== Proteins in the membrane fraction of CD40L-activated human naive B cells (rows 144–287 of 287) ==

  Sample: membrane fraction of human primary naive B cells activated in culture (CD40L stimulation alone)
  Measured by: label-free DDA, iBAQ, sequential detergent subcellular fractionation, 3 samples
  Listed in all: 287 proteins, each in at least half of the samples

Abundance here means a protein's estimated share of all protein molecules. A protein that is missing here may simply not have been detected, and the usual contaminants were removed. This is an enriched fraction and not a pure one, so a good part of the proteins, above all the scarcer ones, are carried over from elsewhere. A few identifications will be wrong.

Rank	Symbol	Protein	Abundance (%)	Seen in	Annotated in
144	DAD1	Dolichyl-diphosphooligosaccharide--protein glycosyltransferase subunit DAD1	0.084	2/3	endoplasmic reticulum
145	COX5B	Cytochrome c oxidase subunit 5B, mitochondrial	0.083	2/3	mitochondrion
146	NDUFB10	NADH dehydrogenase [ubiquinone] 1 beta subcomplex subunit 10	0.082	3/3	mitochondrion
147	LAMP1	Lysosome-associated membrane glycoprotein 1	0.081	3/3	lysosome and endosome membrane
148	ARPC2	Actin-related protein 2/3 complex subunit 2	0.081	3/3	cytoplasm and cytoskeleton
149	ALDH9A1	4-trimethylaminobutyraldehyde dehydrogenase	0.08	3/3	cytoplasm and cytosol
150	ATP5MG	ATP synthase F(0) complex subunit g, mitochondrial	0.08	2/3	mitochondrion
151	H1-3	Histone H1.3	0.079	2/3	nucleus and chromosome
152	RPS2	Small ribosomal subunit protein uS5	0.079	2/3	cytoplasm and nucleus
153	HNRNPR	Heterogeneous nuclear ribonucleoprotein R	0.078	3/3	nucleus and microsome
154	RAB7A	Ras-related protein Rab-7a	0.076	3/3	cytoplasmic vesicle and phagosome membrane
155	GPX1	Glutathione peroxidase 1	0.076	2/3	cytoplasm and mitochondrion
156	CS	Citrate synthase, mitochondrial	0.075	3/3	mitochondrion
157	TARDBP	TAR DNA-binding protein 43	0.074	2/3	nucleus and cytoplasm
158	CANX	Calnexin	0.074	3/3	endoplasmic reticulum and mitochondrion
159	CD44	CD44 antigen	0.073	3/3	cell membrane and cell projection
160	RPN1	Dolichyl-diphosphooligosaccharide--protein glycosyltransferase subunit 1	0.072	3/3	endoplasmic reticulum and melanosome
161	TMUB1	Transmembrane and ubiquitin-like domain-containing protein 1	0.071	3/3	membrane and postsynaptic cell membrane
162	STOML2	Stomatin-like protein 2, mitochondrial	0.071	3/3	cell membrane and mitochondrion
163	PPA2	Inorganic pyrophosphatase 2, mitochondrial	0.071	3/3	mitochondrion
164	DDX39B	Spliceosome RNA helicase DDX39B	0.069	3/3	nucleus and cytoplasm
165	PARP1	Poly [ADP-ribose] polymerase 1	0.068	3/3	chromosome and nucleus
166	RPS4X/RPS4Y2	Small ribosomal subunit protein eS4, X isoform	0.067	3/3	cytoplasm and nucleus
167	DECR1	2,4-dienoyl-CoA reductase [(3E)-enoyl-CoA-producing], mitochondrial	0.066	3/3	mitochondrion
168	ACTR2	Actin-related protein 2	0.066	3/3	cytoplasm and cytoskeleton
169	IMMT	MICOS complex subunit MIC60	0.066	3/3	mitochondrion
170	MS4A1	B-lymphocyte antigen CD20	0.065	2/3	cell membrane
171	SYPL1	Synaptophysin-like protein 1	0.064	3/3	cytoplasmic vesicle membrane and melanosome
172	NONO	Non-POU domain-containing octamer-binding protein	0.063	3/3	nucleus and nucleolus
173	IDH3A	Isocitrate dehydrogenase [NAD] subunit alpha, mitochondrial	0.063	3/3	mitochondrion
174	SELENOH	Selenoprotein H	0.062	2/3	
175	ACTR3	Actin-related protein 3	0.062	3/3	cytoplasm and cytoskeleton
176	IVD	Isovaleryl-CoA dehydrogenase, mitochondrial	0.06	2/3	mitochondrion
177	APOOL	MICOS complex subunit MIC27	0.06	3/3	mitochondrion
178	RPL13A/RPL13AP3	Large ribosomal subunit protein uL13	0.06	3/3	cytoplasm
179	NDUFV2	NADH dehydrogenase [ubiquinone] flavoprotein 2, mitochondrial	0.059	3/3	mitochondrion
180	HNRNPM	Heterogeneous nuclear ribonucleoprotein M	0.059	3/3	nucleus and nucleolus
181	HNRNPAB	Heterogeneous nuclear ribonucleoprotein A/B	0.058	2/3	nucleus and cytoplasm
182	SDR39U1	Epimerase family protein SDR39U1	0.057	2/3	
183	ARL8B	ADP-ribosylation factor-like protein 8B	0.057	2/3	late endosome membrane and lysosome
184	SRSF3	Serine/arginine-rich splicing factor 3	0.056	2/3	nucleus and cytoplasm
185	DCXR	L-xylulose reductase	0.056	2/3	membrane
186	ME2	NAD-dependent malic enzyme, mitochondrial	0.056	3/3	mitochondrion
187	LRPPRC	Leucine-rich PPR motif-containing protein, mitochondrial	0.055	3/3	mitochondrion and nucleus
188	HSDL2	Hydroxysteroid dehydrogenase-like protein 2	0.055	3/3	peroxisome and mitochondrion
189	ECI1	Enoyl-CoA delta isomerase 1, mitochondrial	0.052	3/3	mitochondrion
190	CBX1	Chromobox protein homolog 1	0.051	2/3	nucleus
191	IARS2	Isoleucine--tRNA ligase, mitochondrial	0.05	3/3	mitochondrion
192	CAPZB	F-actin-capping protein subunit beta	0.05	2/3	cytoplasm and cytoskeleton
193	RAB2A	Ras-related protein Rab-2A	0.049	3/3	endoplasmic reticulum and melanosome
194	RPL26L1/RPL26	Ribosomal protein uL24-like	0.049	2/3	
195	SLC25A12	Electrogenic aspartate/glutamate antiporter SLC25A12, mitochondrial	0.049	3/3	mitochondrion
196	NDUFA13	NADH dehydrogenase [ubiquinone] 1 alpha subcomplex subunit 13	0.048	2/3	mitochondrion and nucleus
197	OCIAD1	OCIA domain-containing protein 1	0.048	2/3	endosome
198	GATD3	Glutamine amidotransferase-like class 1 domain-containing protein 3, mitochondrial	0.047	2/3	mitochondrion
199	ILF2	Interleukin enhancer-binding factor 2	0.047	2/3	nucleus and nucleolus
200	PDHX	Pyruvate dehydrogenase protein X component, mitochondrial	0.046	2/3	mitochondrion
201	EFHD2	EF-hand domain-containing protein D2	0.044	3/3	membrane raft
202	PTBP1	Polypyrimidine tract-binding protein 1	0.043	3/3	nucleus
203	NSF	Vesicle-fusing ATPase	0.042	3/3	cytoplasm
204	FABP5	Fatty acid-binding protein 5	0.041	2/3	cytoplasm and nucleus
205	HLA-B	HLA class I histocompatibility antigen, B alpha chain	0.04	3/3	cell membrane and endoplasmic reticulum
206	PPIB	Peptidyl-prolyl cis-trans isomerase B	0.039	3/3	virion and endoplasmic reticulum
207	BST2	Bone marrow stromal antigen 2	0.039	2/3	Golgi and cell membrane
208	NDUFA12	NADH dehydrogenase [ubiquinone] 1 alpha subcomplex subunit 12	0.039	2/3	mitochondrion
209	PMPCB	Mitochondrial-processing peptidase subunit beta	0.038	2/3	mitochondrion
210	NAPA	Alpha-soluble NSF attachment protein	0.036	3/3	cell membrane
211	PTPN1	Tyrosine-protein phosphatase non-receptor type 1	0.035	3/3	endoplasmic reticulum
212	MRPL43	Large ribosomal subunit protein mL43	0.034	2/3	mitochondrion
213	NDUFV1	NADH dehydrogenase [ubiquinone] flavoprotein 1, mitochondrial	0.034	3/3	mitochondrion
214	IGHM	Immunoglobulin heavy constant mu	0.034	3/3	secreted and cell membrane
215	ARPC1B	Actin-related protein 2/3 complex subunit 1B	0.034	3/3	cytoplasm and cytoskeleton
216	ILF3	Interleukin enhancer-binding factor 3	0.034	3/3	nucleus and nucleolus
217	DLAT	Dihydrolipoyllysine-residue acetyltransferase component of pyruvate dehydrogenase complex, mitochondrial	0.034	3/3	mitochondrion
218	LYPLAL1	Lysophospholipase-like protein 1	0.033	2/3	cytoplasm and cytosol
219	TOMM70	Mitochondrial import receptor subunit TOM70	0.032	2/3	mitochondrion
220	ACTB	Actin, cytoplasmic 1	0.032	3/3	cytoplasm and cytoskeleton
221	OGDH/OGDHL	2-oxoglutarate dehydrogenase complex component E1	0.031	3/3	mitochondrion and nucleus
222	ERGIC1	Endoplasmic reticulum-Golgi intermediate compartment protein 1	0.031	2/3	endoplasmic reticulum and Golgi
223	XRCC5	X-ray repair cross-complementing protein 5	0.031	3/3	nucleus and nucleolus
224	LETM1	Mitochondrial proton/calcium exchanger protein	0.031	3/3	mitochondrion
225	SLC25A1	Tricarboxylate transport protein, mitochondrial	0.03	3/3	mitochondrion
226	ESYT1	Extended synaptotagmin-1	0.03	3/3	endoplasmic reticulum and cell membrane
227	XRCC6	X-ray repair cross-complementing protein 6	0.029	2/3	nucleus and chromosome
228	EIF4A3	Eukaryotic initiation factor 4A-III	0.029	2/3	nucleus and cytoplasm
229	IGHD	Immunoglobulin heavy constant delta	0.029	3/3	secreted and cell membrane
230	SUCLG2	Succinate--CoA ligase [GDP-forming] subunit beta, mitochondrial	0.029	3/3	mitochondrion
231	SRPRB	Signal recognition particle receptor subunit beta	0.028	3/3	endoplasmic reticulum
232	AGK	Acylglycerol kinase, mitochondrial	0.027	3/3	mitochondrion
233	SDHB	Succinate dehydrogenase [ubiquinone] iron-sulfur subunit, mitochondrial	0.027	2/3	mitochondrion
234	TOR1AIP1	Torsin-1A-interacting protein 1	0.027	3/3	nucleus
235	IDH3B	Isocitrate dehydrogenase [NAD] subunit beta, mitochondrial	0.026	3/3	mitochondrion
236	AGPAT5	1-acyl-sn-glycerol-3-phosphate acyltransferase epsilon	0.026	2/3	endoplasmic reticulum and nucleus
237	LMAN1	Protein ERGIC-53	0.025	2/3	endoplasmic reticulum and Golgi
238	MRPS22	Small ribosomal subunit protein mS22	0.024	2/3	mitochondrion
239	RBM4/RBM4B	RNA-binding protein 4	0.024	3/3	nucleus and nucleolus
240	SEPTIN9	Septin-9	0.023	2/3	cytoplasm and cytoskeleton
241	LMNB1	Lamin-B1	0.023	2/3	nucleus
242	TUBA1A/TUBA1C/TUBA1B/…	Tubulin alpha-1A chain	0.022	2/3	cytoplasm and cytoskeleton
243	ARPC3	Actin-related protein 2/3 complex subunit 3	0.022	2/3	cytoplasm and cytoskeleton
244	SPCS2	Signal peptidase complex subunit 2	0.021	2/3	endoplasmic reticulum
245	ZNF207	BUB3-interacting and GLEBS motif-containing protein ZNF207	0.021	2/3	nucleus and chromosome
246	BDH1	D-beta-hydroxybutyrate dehydrogenase, mitochondrial	0.02	2/3	mitochondrion
247	PABPC1	Polyadenylate-binding protein 1	0.02	2/3	cytoplasm and stress granule
248	APMAP	Adipocyte plasma membrane-associated protein	0.02	3/3	membrane
249	TRAF3IP3	TRAF3-interacting JNK-activating modulator	0.019	2/3	cell membrane and Golgi
250	POR	NADPH--cytochrome P450 reductase	0.019	2/3	endoplasmic reticulum
251	DHX9	ATP-dependent RNA helicase A	0.018	2/3	nucleus and nucleoplasm
252	RAB21	Ras-related protein Rab-21	0.018	2/3	endoplasmic reticulum and Golgi
253	ITGB2	Integrin beta-2	0.018	3/3	cell membrane and membrane raft
254	SCFD1	Sec1 family domain-containing protein 1	0.018	3/3	cytoplasm and endoplasmic reticulum
255	TRAP1	Heat shock protein 75 kDa, mitochondrial	0.018	3/3	mitochondrion
256	HK1	Hexokinase-1	0.017	3/3	mitochondrion and cytoplasm
257	ATP2A3	Sarcoplasmic/endoplasmic reticulum calcium ATPase 3	0.017	2/3	nucleus and endoplasmic reticulum
258	MTCH2	Mitochondrial carrier homolog 2	0.017	2/3	mitochondrion
259	RAB1B/RAB1C	Ras-related protein Rab-1B	0.017	2/3	cytoplasm and membrane
260	LBR	Delta(14)-sterol reductase LBR	0.017	2/3	nucleus and endoplasmic reticulum
261	ALDH6A1	Methylmalonate-semialdehyde/malonate-semialdehyde dehydrogenase [acylating], mitochondrial	0.016	2/3	mitochondrion
262	KHSRP	Far upstream element-binding protein 2	0.016	3/3	nucleus and cytoplasm
263	NDUFV3	NADH dehydrogenase [ubiquinone] flavoprotein 3, mitochondrial	0.016	2/3	mitochondrion
264	PUS1	Pseudouridylate synthase 1 homolog	0.015	2/3	mitochondrion and nucleus
265	RACK1	Small ribosomal subunit protein RACK1	0.014	3/3	cell membrane and cytoplasm
266	VIM	Vimentin	0.014	2/3	cytoplasm and cytoskeleton
267	PSPC1	Paraspeckle component 1	0.014	2/3	nucleus and nucleolus
268	GNAS	Guanine nucleotide-binding protein G(s) subunit alpha isoforms short	0.013	2/3	cell membrane
269	DGLUCY	D-glutamate cyclase, mitochondrial	0.013	2/3	mitochondrion
270	PMPCA	Mitochondrial-processing peptidase subunit alpha	0.013	3/3	mitochondrion
271	IFI16	Gamma-interferon-inducible protein 16	0.012	3/3	nucleus and cytoplasm
272	ALDH18A1	Delta-1-pyrroline-5-carboxylate synthase	0.012	3/3	mitochondrion
273	DEK	Protein DEK	0.011	2/3	nucleus
274	PCK2	Phosphoenolpyruvate carboxykinase [GTP], mitochondrial	0.011	2/3	mitochondrion
275	MCCC2	Methylcrotonoyl-CoA carboxylase beta chain, mitochondrial	0.011	2/3	mitochondrion
276	DDX5	Probable ATP-dependent RNA helicase DDX5	0.011	2/3	nucleus and nucleolus
277	PNPT1	Polyribonucleotide nucleotidyltransferase 1, mitochondrial	0.011	2/3	cytoplasm and mitochondrion
278	NNT	NAD(P) transhydrogenase, mitochondrial	0.0098	2/3	mitochondrion
279	AFG3L2	Mitochondrial inner membrane m-AAA protease component AFG3L2	0.0097	3/3	mitochondrion
280	VCP	Transitional endoplasmic reticulum ATPase	0.0096	2/3	cytoplasm and cytosol
281	MATR3	Matrin-3	0.0081	2/3	nucleus
282	SLC3A2	Amino acid transporter heavy chain SLC3A2	0.0078	2/3	apical cell membrane and cell membrane
283	HNRNPUL2	Heterogeneous nuclear ribonucleoprotein U-like protein 2	0.0076	2/3	nucleus
284	ATAD3A/ATAD3C/ATAD3B	ATPase family AAA domain-containing protein 3A	0.0072	2/3	mitochondrion
285	PTPN6	Tyrosine-protein phosphatase non-receptor type 6	0.0041	2/3	cytoplasm and nucleus
286	LNPEP	Leucyl-cystinyl aminopeptidase	0.0038	2/3	cell membrane and secreted
287	NOMO2/NOMO1/NOMO3	BOS complex subunit NOMO2	0.0037	2/3	endoplasmic reticulum